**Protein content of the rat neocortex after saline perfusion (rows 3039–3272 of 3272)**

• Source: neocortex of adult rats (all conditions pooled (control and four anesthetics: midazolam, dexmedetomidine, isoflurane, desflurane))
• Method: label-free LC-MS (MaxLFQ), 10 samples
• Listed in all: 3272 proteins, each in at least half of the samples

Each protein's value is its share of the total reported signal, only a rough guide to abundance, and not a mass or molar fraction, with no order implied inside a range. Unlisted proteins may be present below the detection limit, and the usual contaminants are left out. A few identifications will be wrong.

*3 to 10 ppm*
gene_name	description
Acsl4	Long-chain-fatty-acid--CoA ligase 4
Adcy1	Adenylate cyclase type 1
Adhfe1	Hydroxyacid-oxoacid transhydrogenase, mitochondrial
Akap10	A-kinase anchoring protein 10
Amer2	APC membrane recruitment protein 2
Amt	Aminomethyltransferase
Ankrd13d	Ankyrin repeat domain 13D
Ano10	Anoctamin
Anpep	Aminopeptidase N
Anxa1	Annexin A1
Ap3m1	AP-3 complex subunit mu-1
Apip	Methylthioribulose-1-phosphate dehydratase
Armc6	Armadillo repeat containing 6
Atrn	Attractin
Bax	Apoptosis regulator BAX
Begain	Brain-enriched guanylate kinase-associated protein
Bltp3b	Bridge-like lipid transfer protein family member 3B
Brcc3	Lys-63-specific deubiquitinase BRCC36
Brinp2	BMP/retinoic acid-inducible neural-specific protein 2
Bzw2	eIF5-mimic protein 1
C1qtnf4	
Camlg	Guided entry of tail-anchored proteins factor CAMLG
Cc2d1a	Coiled-coil and C2 domain-containing protein 1A
Ccdc127	Coiled-coil domain-containing protein 127
Ccdc92	Coiled-coil domain containing 92
Cdh6	Cadherin-6
Celf5	CUGBP, Elav-like family member 5
Cers1	Growth differentiation factor 1
Chd4	Chromodomain-helicase-DNA-binding protein 4
Chmp2b	Charged multivesicular body protein 2B
Chn1	N-chimaerin
Cmc1	C-x(9)-C motif containing 1
Cnot1	CCR4-NOT transcription complex, subunit 1
Commd7	COMM domain containing 7
Cops9	COP9 signalosome complex subunit 9
Coq6	Ubiquinone biosynthesis monooxygenase COQ6, mitochondrial
Csnk1e	non-specific serine/threonine protein kinase
Ctps2	CTP synthase 2
Ddhd1	DDHD domain containing 1
Ddt	D-dopachrome decarboxylase
Ddx42	ATP-dependent RNA helicase DDX42
Dnah5	Dynein axonemal heavy chain 5
Dnajb14	DnaJ homolog subfamily B member 14
Dnajc7	DnaJ homolog subfamily C member 7
Dnph1	5-hydroxymethyl-dUMP N-hydrolase
Ecsit	Evolutionarily conserved signaling intermediate in Toll pathway, mitochondrial
Edc4	Enhancer of mRNA-decapping protein 4
Eif5b	Eukaryotic translation initiation factor 5B
Emc4	ER membrane protein complex subunit 4
Extl2	Exostosin-like 2
F7FA68	
F8a1	40-kDa huntingtin-associated protein
Fam171b	Family with sequence similarity 171, member B
Fbxw11	F-box and WD repeat domain containing 11
Fnta	Protein farnesyltransferase/geranylgeranyltransferase type-1 subunit alpha
Fundc1	FUN14 domain-containing protein 1
Gar1	H/ACA ribonucleoprotein complex subunit 1
Get1	Guided entry of tail-anchored proteins factor 1
Gfer	FAD-linked sulfhydryl oxidase ALR
Golga7	Golgin subfamily A member 7
Gpcpd1	Glycerophosphocholine phosphodiesterase GPCPD1
Grm1	Metabotropic glutamate receptor 1
Grsf1	G-rich sequence factor 1
Gtf2i	General transcription factor II-I
Gtpbp1	GTP-binding protein 1
Hacd2	Very-long-chain (3R)-3-hydroxyacyl-CoA dehydratase
Hax1	HCLS1-associated protein X-1
Hbb-b1	Globin a1
Hdhd3	
Hebp2	Heme-binding protein 2
Higd1a	HIG1 domain family member 1A, mitochondrial
Hspb1	Heat shock protein beta-1
Ipo4	Importin 4
Kcna4	Potassium voltage-gated channel subfamily A member 4
Kcna6	Potassium voltage-gated channel subfamily A member 6
Kcnj3	G protein-activated inward rectifier potassium channel 1
Kcnj6	G protein-activated inward rectifier potassium channel 2
Kit	Tyrosine-protein kinase receptor
Klhl22	Kelch-like protein 22
Letmd1	LETM1 domain containing 1
M0R6W5	
M0RBS7	
Map9	Microtubule-associated protein 9
Mavs	Mitochondrial antiviral-signaling protein
Mcam	Cell surface glycoprotein MUC18
Megf9	Multiple epidermal growth factor-like domains protein 9
Mlycd	Malonyl-CoA decarboxylase, mitochondrial
Mms19	MMS19 nucleotide excision repair protein
Mrpl10	Large ribosomal subunit protein uL10m
Mrps23	Small ribosomal subunit protein mS23
Mrps30	Mitochondrial ribosomal protein S30
Mt-nd2	NADH-ubiquinone oxidoreductase chain 2
Mtap	S-methyl-5-thioadenosine phosphorylase
Mtss2	MTSS I-BAR domain containing 2
Mvk	Mevalonate kinase
Nagk	N-acetyl-D-glucosamine kinase
Nap1l5	Nucleosome assembly protein 1-like 5
Nav1	Neuron navigator 1
Nbas	NBAS subunit of NRZ tethering complex
Ncoa5	Nuclear receptor coactivator 5
Ndufaf2	NADH:ubiquinone oxidoreductase complex assembly factor 2
Ndufaf5	Arginine-hydroxylase NDUFAF5, mitochondrial
Nhlrc2	NHL repeat-containing protein 2
Niban2	Protein Niban 2
Nop58	Nucleolar protein 58
Npc2	NPC intracellular cholesterol transporter 2
Nrcam	Neuronal cell adhesion molecule
Ntrk3	NT-3 growth factor receptor
Nub1	Negative regulator of ubiquitin-like proteins 1
Nucb2	Nucleobindin-2
Osbp2	Oxysterol-binding protein
Osgep	tRNA N6-adenosine threonylcarbamoyltransferase
Pars2	Probable proline--tRNA ligase, mitochondrial
Pbxip1	Pre-B-cell leukemia transcription factor-interacting protein 1
Pcdhga12	Protocadherin gamma a12
Pcsk2	Neuroendocrine convertase 2
Pcyt1a/Pcyt1b	Choline-phosphate cytidylyltransferase A
Pde4b	3',5'-cyclic-AMP phosphodiesterase 4B
Pelo	Protein pelota homolog
Pgm2	Phosphoglucomutase 2
Pja2	E3 ubiquitin-protein ligase Praja-2
Plcb4	1-phosphatidylinositol 4,5-bisphosphate phosphodiesterase beta-4
Pnkd	PNKD metallo-beta-lactamase domain containing
Podxl	Podocalyxin
Ppcdc	Phosphopantothenoylcysteine decarboxylase
Ppp1r12c	Protein phosphatase 1 regulatory subunit
Ppp1r16a	Protein phosphatase 1 regulatory inhibitor subunit 16B
Preb	Guanine nucleotide-exchange factor SEC12
Prkab2	5'-AMP-activated protein kinase subunit beta-2
Prps2	Ribose-phosphate pyrophosphokinase 2
Rab11fip2	Rab11 family-interacting protein 2
Rbks	Ribokinase
Rbm25	RNA binding motif protein 25
Rbm3	RNA-binding protein 3
Reps2	RALBP1 associated Eps domain containing 2
Retreg2	Reticulophagy regulator 2
Rfk	
RGD1559441	
Rhot2	Mitochondrial Rho GTPase 2
Ric8a	Chaperone Ric-8A
Rims3	Regulating synaptic membrane exocytosis protein 3
Rnf170	
Rras	Ras-related protein R-Ras
Rsu1	Ras suppressor protein 1
Sec11a	Signal peptidase complex catalytic subunit SEC11A
Sec61a1	Protein transport protein Sec61 subunit alpha isoform 1
Sec61gl2	Protein transport protein Sec61 subunit gamma
Sel1l	Protein sel-1 homolog 1
Selenof	Selenoprotein F
Sema4a	Semaphorin-4A
Sema4d	Semaphorin 4D
Sephs1	Selenide, water dikinase 1
Serpina1	Alpha-1-antiproteinase
Serpini1	Neuroserpin
Sf3b5	Splicing factor 3B subunit 5
Slc22a17	Solute carrier family 22 member 17
Slc25a24	Mitochondrial adenyl nucleotide antiporter SLC25A24
Slc4a7	Sodium bicarbonate cotransporter 3
Slc6a3	Sodium-dependent dopamine transporter
Slc7a10	Asc-type amino acid transporter 1
Slitrk1	SLIT and NTRK-like family, member 1
Slmap	Sarcolemmal membrane-associated protein
Smdt1	
Snn	Stannin
Snu13	NHP2-like protein 1
Spryd7	SPRY domain-containing protein 7
Srp14	Signal recognition particle 14 kDa protein
Srrt	
Sst	Somatostatin
Stambp	STAM-binding protein
Sv2c	Synaptic vesicle glycoprotein 2C
Thnsl1	Threonine synthase-like 1
Tigar	RCG30218, isoform CRA_b
Tmem205	Transmembrane protein 205
Tmem222	Tmem222 protein
Trappc11	Trafficking protein particle complex subunit 11
Trappc14	Trafficking protein particle complex subunit 14
Ttc9b	Tetratricopeptide repeat domain 9B
Ttc9c	Tetratricopeptide repeat protein 9C
Ttl	Tubulin--tyrosine ligase
Uap1	UDP-N-acetylglucosamine pyrophosphorylase 1
Ufsp2	Ufm1-specific protease 2
Umps	
Urm1	Ubiquitin-related modifier 1
Usp47	Ubiquitin carboxyl-terminal hydrolase
Vcam1	Vascular cell adhesion protein 1
Vps33b	Vacuolar protein sorting-associated protein 33B
Vps35l	VPS35 endosomal protein-sorting factor-like
Vps4b	vesicle-fusing ATPase
Wdr45	WD repeat domain phosphoinositide-interacting protein 4
Wdr82	WD repeat-containing protein 82
Ybx1	Y-box-binding protein 1
Yipf5	Protein YIPF5
Zfyve1	Zinc finger FYVE domain-containing protein 1
Zranb2	Zinc finger Ran-binding domain-containing protein 2
Zyg11b	Zyg-11 family member B, cell cycle regulator
Zzef1	Zinc finger ZZ-type and EF-hand domain containing 1

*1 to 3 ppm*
symbol	name
Abhd17b	Alpha/beta hydrolase domain-containing protein 17B
Ahsg	Alpha-2-HS-glycoprotein
Arih1	E3 ubiquitin-protein ligase ARIH1
Ate1	Arginyl-tRNA--protein transferase 1
Bloc1s2	Biogenesis of lysosome-related organelles complex-1 subunit 2
C3	Complement C3
Cabp1	Calcium-binding protein 1
Commd2	COMM domain containing 2
Coq7	NADPH-dependent 3-demethoxyubiquinone 3-hydroxylase, mitochondrial
Cpne9	Copine-9
Eif6	Eukaryotic translation initiation factor 6
Fxr1	RNA-binding protein FXR1
Gnal	Guanine nucleotide-binding protein G(olf) subunit alpha
Gstm2	Glutathione S-transferase Mu 2
Lrrc40	Leucine rich repeat containing 40
Mlip	Muscular LMNA-interacting protein
Mrpl41	Large ribosomal subunit protein mL41
Msi2	Musashi RNA-binding protein 2
Naa11	N-alpha-acetyltransferase 11
Nlgn1	Neuroligin-1
Nubpl	Iron-sulfur cluster transfer protein NUBPL
Pak5	Serine/threonine-protein kinase PAK 5
Ptdss2	Phosphatidylserine synthase 2
Rgs12	Regulator of G-protein signaling 12
Ripor1	Rho family-interacting cell polarization regulator 1
Sart3	Spliceosome associated factor 3, U4/U6 recycling protein
Sec16a	Protein transport protein sec16
Setd3	Actin-histidine N-methyltransferase
Tars3	threonine--tRNA ligase
Tbcel	Tubulin-specific chaperone cofactor E-like protein
Tbck	TBC domain-containing protein kinase-like protein
Tbl1xr1	F-box-like/WD repeat-containing protein TBL1XR1
Trpv2	Transient receptor potential cation channel subfamily V member 2
Ube2j1	Ubiquitin-conjugating enzyme E2, J1
Ubl7	Ubiquitin-like protein 7

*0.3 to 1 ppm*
symbol	name
Ankh	Mineralization regulator ANKH
Strbp	Spermatid perinuclear RNA-binding protein